Title: Bos taurus Acyl-CoA synthetase long chain family member 1 (ACSL1)

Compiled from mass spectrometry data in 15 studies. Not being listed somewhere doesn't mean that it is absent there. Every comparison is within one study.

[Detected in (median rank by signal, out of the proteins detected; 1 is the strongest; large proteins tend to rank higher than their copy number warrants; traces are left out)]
• kidney; rank 130 of 5200 (1 study)
• milk somatic cells; rank 100 of 1500 (1 study)
• sour cream (microbial community with Bos taurus); rank 67 of 400 (1 study)
• skeletal muscle; rank 210 of 940 (1 study)
• longissimus thoracis muscle; rank 180 of 600 (1 study)
• Brie cheese (microbial community with Bos taurus); rank 300 of 1400 (1 study)
• cottage cheese (microbial community with Bos taurus); rank 260 of 700 (1 study)
• arcuate nucleus; rank 650 of 4300 (1 study)
• milk (Bos mutus with Bos taurus); rank 200 of 410 (1 study)
• milk; rank 200 of 410 (2 studies, 190 to 210)
• submandibular gland; rank 780 of 3100 (1 study)
• embryo; rank 610 of 1700 (1 study)
• 8-12 cell embryo; rank 660 of 1600 (1 study)
• anterior pituitary; rank 1100 of 3800 (1 study)
• blastocyst; rank 880 of 2000 (1 study)
• 4-6 cell embryo; rank 840 of 1600 (1 study)
• granulosa cells; rank 1700 of 4100 (1 study)
• myoblasts; rank 2200 of 4800 (1 study)

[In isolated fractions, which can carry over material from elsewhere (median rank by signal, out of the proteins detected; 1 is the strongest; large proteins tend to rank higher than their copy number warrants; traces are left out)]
• heart, mitochondria; rank 120 of 3500 (1 study)
• liver, membranes; rank 130 of 1000 (1 study)

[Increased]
• conventional differentiation medium vs undifferentiated myoblasts in myoblast medium, in primary bovine myoblast lines derived from skeletal muscle and expanded in culture: 1.4-fold (n=2)